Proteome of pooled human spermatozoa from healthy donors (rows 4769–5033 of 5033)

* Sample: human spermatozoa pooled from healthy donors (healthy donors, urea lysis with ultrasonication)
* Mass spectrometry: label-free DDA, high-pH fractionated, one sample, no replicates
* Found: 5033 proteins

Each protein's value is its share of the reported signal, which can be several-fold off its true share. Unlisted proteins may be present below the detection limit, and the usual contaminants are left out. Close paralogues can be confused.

| rank | gene | description | abundance (ppm) |
| --- | --- | --- | --- |
| 4769 | CLEC3B | Tetranectin | 1.6 |
| 4770 | NUDT19 | Acyl-coenzyme A diphosphatase NUDT19 | 1.6 |
| 4771 | CYBB | NADPH oxidase 2 | 1.6 |
| 4772 | CCDC188 | Coiled-coil domain-containing protein 188 | 1.6 |
| 4773 | SART3 | Spliceosome associated factor 3, U4/U6 recycling protein | 1.6 |
| 4774 | ANKRD50 | Ankyrin repeat domain-containing protein 50 | 1.6 |
| 4775 | FAR1 | Fatty acyl-CoA reductase 1 | 1.6 |
| 4776 | SPATA45 | Spermatogenesis-associated protein 45 | 1.6 |
| 4777 | TANGO2 | Transport and Golgi organization protein 2 homolog | 1.6 |
| 4778 | SH3GL2 | Endophilin-A1 | 1.6 |
| 4779 | VANGL1 | Vang-like protein 1 | 1.6 |
| 4780 | RPS6KB2 | Ribosomal protein S6 kinase beta-2 | 1.6 |
| 4781 | PDK1 | [Pyruvate dehydrogenase (acetyl-transferring)] kinase isozyme 1, mitochondrial | 1.6 |
| 4782 | GARNL3 | GTPase-activating Rap/Ran-GAP domain-like protein 3 | 1.6 |
| 4783 | PRL | Prolactin | 1.6 |
| 4784 | UXT | Protein UXT | 1.6 |
| 4785 | SDCBP2 | Syntenin-2 | 1.6 |
| 4786 | GID4 | Glucose-induced degradation protein 4 homolog | 1.6 |
| 4787 | CELF1 | CUGBP Elav-like family member 1 | 1.6 |
| 4788 | LRRIQ3 | Leucine-rich repeat and IQ domain-containing protein 3 | 1.6 |
| 4789 | RNASE1 | Ribonuclease pancreatic | 1.6 |
| 4790 | CEP44 | Centrosomal protein of 44 kDa | 1.6 |
| 4791 | EARS2 | Nondiscriminating glutamyl-tRNA synthetase EARS2, mitochondrial | 1.6 |
| 4792 | TEX35 | Testis-expressed protein 35 | 1.5 |
| 4793 | TRMT11 | tRNA (guanine(10)-N(2))-methyltransferase TRMT11 | 1.5 |
| 4794 | SUPT5H | Transcription elongation factor SPT5 | 1.5 |
| 4795 | GEMIN6 | Gem-associated protein 6 | 1.5 |
| 4796 | TRMT10C | tRNA methyltransferase 10 homolog C | 1.5 |
| 4797 | PPP1R2B/PPP1R2 | Protein phosphatase inhibitor 2 family member B | 1.5 |
| 4798 | LSG1 | Large subunit GTPase 1 homolog | 1.5 |
| 4799 | FAM98B | Protein FAM98B | 1.5 |
| 4800 | IQCB1 | IQ calmodulin-binding motif-containing protein 1 | 1.5 |
| 4801 | PALLD | Palladin | 1.5 |
| 4802 | HPS5 | BLOC-2 complex member HPS5 | 1.5 |
| 4803 | MXRA5 | Matrix-remodeling-associated protein 5 | 1.5 |
| 4804 | ANKAR | Ankyrin and armadillo repeat-containing protein | 1.5 |
| 4805 | GUCD1 | Protein GUCD1 | 1.5 |
| 4806 | CYFIP2 | Cytoplasmic FMR1-interacting protein 2 | 1.5 |
| 4807 | LTBP3 | Latent-transforming growth factor beta-binding protein 3 | 1.5 |
| 4808 | ANGPT1 | Angiopoietin-1 | 1.5 |
| 4809 | LIMK2 | LIM domain kinase 2 | 1.5 |
| 4810 | MAN2A2 | Alpha-mannosidase 2x | 1.5 |
| 4811 | CEP41 | Centrosomal protein of 41 kDa | 1.5 |
| 4812 | KCTD10/TNFAIP1/KCTD13 | BTB/POZ domain-containing adapter for CUL3-mediated RhoA degradation protein 3 | 1.5 |
| 4813 | STYK1 | Tyrosine-protein kinase STYK1 | 1.5 |
| 4814 | CD109 | CD109 antigen | 1.5 |
| 4815 | STARD7 | StAR-related lipid transfer protein 7, mitochondrial | 1.5 |
| 4816 | JMY | Junction-mediating and -regulatory protein | 1.5 |
| 4817 | CST2 | Cystatin-SA | 1.4 |
| 4818 | CIMAP2 | Ciliary microtubule-associated protein 2 | 1.4 |
| 4819 | OSBPL8 | Oxysterol-binding protein-related protein 8 | 1.4 |
| 4820 | C5orf52 | Uncharacterized protein C5orf52 | 1.4 |
| 4821 | NUP153 | Nuclear pore complex protein Nup153 | 1.4 |
| 4822 | DAB2 | Disabled homolog 2 | 1.4 |
| 4823 | ALDH1B1 | Aldehyde dehydrogenase X, mitochondrial | 1.4 |
| 4824 | KIF1B | Kinesin-like protein KIF1B | 1.4 |
| 4825 | EPHX4 | Epoxide hydrolase 4 | 1.4 |
| 4826 | CHMP7 | Charged multivesicular body protein 7 | 1.4 |
| 4827 | CSTF2 | Cleavage stimulation factor subunit 2 | 1.4 |
| 4828 | IFIT1 | Antiviral innate immune response effector IFIT1 | 1.4 |
| 4829 | RNF11 | RING finger protein 11 | 1.4 |
| 4830 | TRAF7 | E3 ubiquitin-protein ligase TRAF7 | 1.4 |
| 4831 | PFDN1 | Prefoldin subunit 1 | 1.4 |
| 4832 | HABP2 | Factor VII-activating protease | 1.4 |
| 4833 | CTDNEP1 | CTD nuclear envelope phosphatase 1 | 1.4 |
| 4834 | GARRE1 | Granule associated Rac and RHOG effector protein 1 | 1.4 |
| 4835 | UBL4B | Ubiquitin-like protein 4B | 1.4 |
| 4836 | IMPA2 | Inositol monophosphatase 2 | 1.4 |
| 4837 | SLC22A3 | Solute carrier family 22 member 3 | 1.4 |
| 4838 | SPMIP3 | Protein SPMIP3 | 1.4 |
| 4839 | IQCA1L | IQ and AAA domain-containing protein 1-like | 1.4 |
| 4840 | TMEM192 | Transmembrane protein 192 | 1.4 |
| 4841 | RBMY1F/RBMY1C/RBMY1A1/… | RNA-binding motif protein, Y chromosome, family 1 member F/J | 1.4 |
| 4842 | FGL1 | Fibrinogen-like protein 1 | 1.4 |
| 4843 | GNA15 | Guanine nucleotide-binding protein subunit alpha-15 | 1.4 |
| 4844 | SLC25A41 | Mitochondrial carrier protein SCaMC-3L | 1.3 |
| 4845 | GOSR1 | Golgi SNAP receptor complex member 1 | 1.3 |
| 4846 | PPP1R12C | Protein phosphatase 1 regulatory subunit 12C | 1.3 |
| 4847 | HYCC2 | Hyccin 2 | 1.3 |
| 4848 | GGA3 | ADP-ribosylation factor-binding protein GGA3 | 1.3 |
| 4849 | TRAPPC14 | Trafficking protein particle complex subunit 14 | 1.3 |
| 4850 | ESRP2 | Epithelial splicing regulatory protein 2 | 1.3 |
| 4851 | COL9A1 | Collagen alpha-1(IX) chain | 1.3 |
| 4852 | ATP11C | Phospholipid-transporting ATPase IG | 1.3 |
| 4853 | GPR108 | Protein GPR108 | 1.3 |
| 4854 | ITPR2 | Inositol 1,4,5-trisphosphate-gated calcium channel ITPR2 | 1.3 |
| 4855 | SLC35B2 | Adenosine 3'-phospho 5'-phosphosulfate transporter 1 | 1.3 |
| 4856 | SLC41A3/SLC41A1/SLC41A2 | Solute carrier family 41 member 3 | 1.3 |
| 4857 | STS | Steryl-sulfatase | 1.3 |
| 4858 | WDR20 | WD repeat-containing protein 20 | 1.2 |
| 4859 | PAN3 | PAN2-PAN3 deadenylation complex subunit PAN3 | 1.2 |
| 4860 | LYST | Lysosomal-trafficking regulator | 1.2 |
| 4861 | GPCPD1 | Glycerophosphocholine phosphodiesterase GPCPD1 | 1.2 |
| 4862 | PLAAT5 | Phospholipase A and acyltransferase 5 | 1.2 |
| 4863 | ANKH | Mineralization regulator ANKH | 1.2 |
| 4864 | TNFAIP3 | Tumor necrosis factor alpha-induced protein 3 | 1.2 |
| 4865 | ALOX5 | Polyunsaturated fatty acid 5-lipoxygenase | 1.2 |
| 4866 | OSBPL7 | Oxysterol-binding protein-related protein 7 | 1.2 |
| 4867 | POLR2A | DNA-directed RNA polymerase II subunit RPB1 | 1.2 |
| 4868 | S100A14 | Protein S100-A14 | 1.2 |
| 4869 | SHARPIN | Sharpin | 1.2 |
| 4870 | PPP1R11 | E3 ubiquitin-protein ligase PPP1R11 | 1.2 |
| 4871 | SNX15 | Sorting nexin-15 | 1.2 |
| 4872 | MRPL12 | Large ribosomal subunit protein bL12m | 1.2 |
| 4873 | DPEP2 | Dipeptidase 2 | 1.2 |
| 4874 | SPTLC2 | Serine palmitoyltransferase 2 | 1.2 |
| 4875 | GDA | Guanine deaminase | 1.2 |
| 4876 | MRPS22 | Small ribosomal subunit protein mS22 | 1.2 |
| 4877 | BLOC1S1 | Biogenesis of lysosome-related organelles complex 1 subunit 1 | 1.2 |
| 4878 | MIB1 | E3 ubiquitin-protein ligase MIB1 | 1.2 |
| 4879 | KIF2B | Kinesin-like protein KIF2B | 1.2 |
| 4880 | IGFBP4 | Insulin-like growth factor-binding protein 4 | 1.2 |
| 4881 | CIRBP | Cold-inducible RNA-binding protein | 1.1 |
| 4882 | PLCD4 | 1-phosphatidylinositol 4,5-bisphosphate phosphodiesterase delta-4 | 1.1 |
| 4883 | RNF121 | E3 ubiquitin ligase RNF121 | 1.1 |
| 4884 | CNOT2 | CCR4-NOT transcription complex subunit 2 | 1.1 |
| 4885 | LYRM1 | LYR motif-containing protein 1 | 1.1 |
| 4886 | TTL | Tubulin--tyrosine ligase | 1.1 |
| 4887 | TXNDC11 | Thioredoxin domain-containing protein 11 | 1.1 |
| 4888 | RB1CC1 | RB1-inducible coiled-coil protein 1 | 1.1 |
| 4889 | ABCC1 | Multidrug resistance-associated protein 1 | 1.1 |
| 4890 | CYP4F11 | Cytochrome P450 4F11 | 1.1 |
| 4891 | FAM210A | Protein FAM210A | 1.1 |
| 4892 | MLF2 | Myeloid leukemia factor 2 | 1.1 |
| 4893 | ACSS3 | Acyl-CoA synthetase short-chain family member 3, mitochondrial | 1.1 |
| 4894 | CCDC97 | Coiled-coil domain-containing protein 97 | 1.1 |
| 4895 | NOXA1 | NADPH oxidase activator 1 | 1.1 |
| 4896 | FHIT | Bis(5'-adenosyl)-triphosphatase | 1.1 |
| 4897 | ERICH3 | Glutamate-rich protein 3 | 1.1 |
| 4898 | CABCOCO1 | Ciliary-associated calcium-binding coiled-coil protein 1 | 1.1 |
| 4899 | CFAP68 | Cilia- and flagella-associated protein 68 | 1.1 |
| 4900 | CPB1 | Carboxypeptidase B | 1.1 |
| 4901 | GOLGA2 | Golgin subfamily A member 2 | 1.1 |
| 4902 | ZFYVE21 | Zinc finger FYVE domain-containing protein 21 | 1.1 |
| 4903 | SETDB1 | Histone-lysine N-methyltransferase SETDB1 | 1.1 |
| 4904 | BET1L | BET1-like protein | 1.1 |
| 4905 | FBLIM1 | Filamin-binding LIM protein 1 | 1.1 |
| 4906 | PIGN | GPI ethanolamine phosphate transferase 1 | 1.1 |
| 4907 | OSBPL11 | Oxysterol-binding protein-related protein 11 | 1.1 |
| 4908 | RCBTB1 | RCC1 and BTB domain-containing protein 1 | 1.1 |
| 4909 | TNFAIP6 | Tumor necrosis factor-inducible gene 6 protein | 1.1 |
| 4910 | PUF60 | Poly(U)-binding-splicing factor PUF60 | 1 |
| 4911 | RARRES1 | Retinoic acid receptor responder protein 1 | 1 |
| 4912 | ANKRD16 | Ankyrin repeat domain-containing protein 16 | 1 |
| 4913 | AP5Z1 | AP-5 complex subunit zeta-1 | 1 |
| 4914 | SGSM2 | Small G protein signaling modulator 2 | 1 |
| 4915 | IRF9 | Interferon regulatory factor 9 | 1 |
| 4916 | DNAJC21 | DnaJ homolog subfamily C member 21 | 1 |
| 4917 | PAN2 | PAN2-PAN3 deadenylation complex catalytic subunit PAN2 | 1 |
| 4918 | ARMC10 | Armadillo repeat-containing protein 10 | 1 |
| 4919 | SPADH | CUB domain-containing protein | 1 |
| 4920 | SSB | Lupus La protein | 1 |
| 4921 | TIMM13 | Mitochondrial import inner membrane translocase subunit Tim13 | 1 |
| 4922 | EVI5 | Ecotropic viral integration site 5 protein homolog | 1 |
| 4923 | RPH3AL | Rab effector Noc2 | 1 |
| 4924 | GAS1 | Growth arrest-specific protein 1 | 1 |
| 4925 | TCTN3 | Tectonic-3 | 0.99 |
| 4926 | EPB41L1 | Band 4.1-like protein 1 | 0.98 |
| 4927 | MAEL | Protein maelstrom homolog | 0.98 |
| 4928 | ATP7A | Copper-transporting ATPase 1 | 0.98 |
| 4929 | CPA5 | Carboxypeptidase A5 | 0.97 |
| 4930 | DEPDC5 | GATOR1 complex protein DEPDC5 | 0.96 |
| 4931 | HSPG2 | Basement membrane-specific heparan sulfate proteoglycan core protein | 0.96 |
| 4932 | SZT2 | KICSTOR complex protein SZT2 | 0.96 |
| 4933 | CFAP99 | Cilia- and flagella-associated protein 99 | 0.95 |
| 4934 | GPR180 | Integral membrane protein GPR180 | 0.95 |
| 4935 | TMEM168 | Transmembrane protein 168 | 0.95 |
| 4936 | LGALS7 | Galectin-7 | 0.94 |
| 4937 | TEX14 | Inactive serine/threonine-protein kinase TEX14 | 0.93 |
| 4938 | PRMT2 | Protein arginine N-methyltransferase 2 | 0.93 |
| 4939 | KRIT1 | Krev interaction trapped protein 1 | 0.93 |
| 4940 | ABTB3 | Ankyrin repeat- and BTB/POZ domain-containing protein 3 | 0.92 |
| 4941 | TJP3 | Tight junction protein ZO-3 | 0.92 |
| 4942 | STXBP4 | Syntaxin-binding protein 4 | 0.91 |
| 4943 | ARHGEF38 | Rho guanine nucleotide exchange factor 38 | 0.9 |
| 4944 | MRE11 | Double-strand break repair protein MRE11 | 0.89 |
| 4945 | BCAN | Brevican core protein | 0.88 |
| 4946 | MAPK8IP3 | C-Jun-amino-terminal kinase-interacting protein 3 | 0.86 |
| 4947 | PLCB4 | 1-phosphatidylinositol 4,5-bisphosphate phosphodiesterase beta-4 | 0.85 |
| 4948 | HHIPL2 | HHIP-like protein 2 | 0.84 |
| 4949 | USP46 | Ubiquitin carboxyl-terminal hydrolase 46 | 0.84 |
| 4950 | DEUP1 | Deuterosome assembly protein 1 | 0.84 |
| 4951 | AGK | Acylglycerol kinase, mitochondrial | 0.84 |
| 4952 | CASP10 | Caspase-10 | 0.83 |
| 4953 | NCBP1 | Nuclear cap-binding protein subunit 1 | 0.83 |
| 4954 | GPC2 | Glypican-2 | 0.82 |
| 4955 | STK4 | Serine/threonine-protein kinase 4 | 0.81 |
| 4956 | TEP1 | Telomerase protein component 1 | 0.81 |
| 4957 | FHIP2B | FHF complex subunit HOOK-interacting protein 2B | 0.8 |
| 4958 | MAPK7 | Mitogen-activated protein kinase 7 | 0.8 |
| 4959 | PXMP4 | Peroxisomal membrane protein 4 | 0.8 |
| 4960 | PTP4A1 | Protein tyrosine phosphatase type IVA 1 | 0.8 |
| 4961 | STPG1 | O(6)-methylguanine-induced apoptosis 2 | 0.8 |
| 4962 | CCDC60 | Coiled-coil domain-containing protein 60 | 0.79 |
| 4963 | INTS7 | Integrator complex subunit 7 | 0.79 |
| 4964 | LUM | Lumican | 0.78 |
| 4965 | MTM1 | Myotubularin | 0.78 |
| 4966 | MFN1 | Mitofusin-1 | 0.78 |
| 4967 | SFPQ | Splicing factor, proline- and glutamine-rich | 0.78 |
| 4968 | MYRIP | Rab effector MyRIP | 0.77 |
| 4969 | UBXN8 | UBX domain-containing protein 8 | 0.75 |
| 4970 | SMAD3 | Mothers against decapentaplegic homolog 3 | 0.74 |
| 4971 | CMIP | C-Maf-inducing protein | 0.74 |
| 4972 | TAB2 | TGF-beta-activated kinase 1 and MAP3K7-binding protein 2 | 0.74 |
| 4973 | EGLN1 | Egl nine homolog 1 | 0.74 |
| 4974 | RRN3/RRN3P2 | RNA polymerase I-specific transcription initiation factor RRN3 | 0.73 |
| 4975 | NEDD1 | Protein NEDD1 | 0.72 |
| 4976 | ARFRP1 | ADP-ribosylation factor-related protein 1 | 0.71 |
| 4977 | SLC12A4 | Solute carrier family 12 member 4 | 0.71 |
| 4978 | PPP2R5B | Serine/threonine-protein phosphatase 2A 56 kDa regulatory subunit beta isoform | 0.7 |
| 4979 | EPG5 | Ectopic P granules protein 5 homolog | 0.7 |
| 4980 | KCNA4 | Potassium voltage-gated channel subfamily A member 4 | 0.7 |
| 4981 | RAB12 | Ras-related protein Rab-12 | 0.69 |
| 4982 | NFX1 | Transcriptional repressor NF-X1 | 0.69 |
| 4983 | PGM5 | Phosphoglucomutase-like protein 5 | 0.69 |
| 4984 | CASP1 | Caspase-1 | 0.68 |
| 4985 | CALCOCO1 | Calcium-binding and coiled-coil domain-containing protein 1 | 0.66 |
| 4986 | LUC7L2 | Putative RNA-binding protein Luc7-like 2 | 0.65 |
| 4987 | CP | Ceruloplasmin | 0.63 |
| 4988 | PDZD8 | PDZ domain-containing protein 8 | 0.63 |
| 4989 | GAREM1 | GRB2-associated and regulator of MAPK protein 1 | 0.63 |
| 4990 | AUP1 | Lipid droplet-regulating VLDL assembly factor AUP1 | 0.62 |
| 4991 | TRPC4AP | Short transient receptor potential channel 4-associated protein | 0.61 |
| 4992 | NMT2 | Glycylpeptide N-tetradecanoyltransferase 2 | 0.61 |
| 4993 | SIK2 | Serine/threonine-protein kinase SIK2 | 0.59 |
| 4994 | CDK20 | Cyclin-dependent kinase 20 | 0.59 |
| 4995 | SCAI | Protein SCAI | 0.58 |
| 4996 | ADAM28 | Disintegrin and metalloproteinase domain-containing protein 28 | 0.57 |
| 4997 | SOS2 | Son of sevenless homolog 2 | 0.57 |
| 4998 | KCP | Kielin/chordin-like protein | 0.57 |
| 4999 | DGKE | Diacylglycerol kinase epsilon | 0.56 |
| 5000 | GTF3C5 | General transcription factor 3C polypeptide 5 | 0.55 |
| 5001 | ZDHHC13 | Palmitoyltransferase ZDHHC13 | 0.54 |
| 5002 | SRXN1 | Sulfiredoxin-1 | 0.54 |
| 5003 | ULK3 | Serine/threonine-protein kinase ULK3 | 0.54 |
| 5004 | C16orf96 | Uncharacterized protein C16orf96 | 0.54 |
| 5005 | LRCH3 | DISP complex protein LRCH3 | 0.54 |
| 5006 | MRPL22 | Large ribosomal subunit protein uL22m | 0.54 |
| 5007 | ITPR3 | Inositol 1,4,5-trisphosphate-gated calcium channel ITPR3 | 0.53 |
| 5008 | ILF3 | Interleukin enhancer-binding factor 3 | 0.53 |
| 5009 | HDAC7 | Histone deacetylase 7 | 0.53 |
| 5010 | CDK1 | Cyclin-dependent kinase 1 | 0.51 |
| 5011 | U2SURP | U2 snRNP-associated SURP motif-containing protein | 0.51 |
| 5012 | ACTR3B/ACTR3C | Actin-related protein 3B | 0.51 |
| 5013 | TSSK4 | Testis-specific serine/threonine-protein kinase 4 | 0.5 |
| 5014 | PDZRN3 | E3 ubiquitin-protein ligase PDZRN3 | 0.5 |
| 5015 | ALKBH4 | Alpha-ketoglutarate-dependent dioxygenase alkB homolog 4 | 0.49 |
| 5016 | TMEM17 | Transmembrane protein 17 | 0.49 |
| 5017 | NFIX/NFIA | Nuclear factor 1 X-type | 0.48 |
| 5018 | A2ML1 | Alpha-2-macroglobulin-like protein 1 | 0.47 |
| 5019 | SLC25A52/SLC25A51 | Mitochondrial nicotinamide adenine dinucleotide transporter SLC25A52 | 0.46 |
| 5020 | AMFR | E3 ubiquitin-protein ligase AMFR | 0.45 |
| 5021 | HSD17B7 | 3-keto-steroid reductase/17-beta-hydroxysteroid dehydrogenase 7 | 0.42 |
| 5022 | CHAC2 | Glutathione-specific gamma-glutamylcyclotransferase 2 | 0.39 |
| 5023 | MFN2 | Mitofusin-2 | 0.39 |
| 5024 | KLHDC4 | Kelch domain-containing protein 4 | 0.38 |
| 5025 | SF3B1 | Splicing factor 3B subunit 1 | 0.37 |
| 5026 | MRPS25 | Small ribosomal subunit protein mS25 | 0.36 |
| 5027 | HYKK | Hydroxylysine kinase | 0.35 |
| 5028 | BRI3BP | BRI3-binding protein | 0.33 |
| 5029 | GCC2 | GRIP and coiled-coil domain-containing protein 2 | 0.33 |
| 5030 | HECW1 | E3 ubiquitin-protein ligase HECW1 | 0.3 |
| 5031 | HNRNPUL1 | Heterogeneous nuclear ribonucleoprotein U-like protein 1 | 0.29 |
| 5032 | AGO3 | Protein argonaute-3 | 0.25 |
| 5033 | SLC25A37 | Mitoferrin-1 | 0.23 |